Title: PIRL3 Plant intracellular Ras-group-related LRR protein 3 in Arabidopsis thaliana [Q8W4Q3]

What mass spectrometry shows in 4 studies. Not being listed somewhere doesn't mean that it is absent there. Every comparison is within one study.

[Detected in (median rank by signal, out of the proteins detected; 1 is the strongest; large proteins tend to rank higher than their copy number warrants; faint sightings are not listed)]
• seed [no. 4400 of 7800 (1 study)]
• whole plant [no. 7200 of 10000 (1 study)]

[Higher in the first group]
• imbibed (48 h) vs after-ripened seeds, monosomal fraction — seeds of Arabidopsis thaliana accession Cvi-0 — 1.7-fold (n=3)

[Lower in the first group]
• nitrogen starvation vs control with nitrogen — Arabidopsis thaliana Col-0 plants — 2.8-fold (n=4)
• nitrogen starvation vs control with nitrogen, in atg7 knockout — Arabidopsis thaliana plants — 1.7-fold (n=4)
• nitrogen starvation vs control with nitrogen, in atg8 nine-gene mutant — Arabidopsis thaliana plants — 1.9-fold (n=4)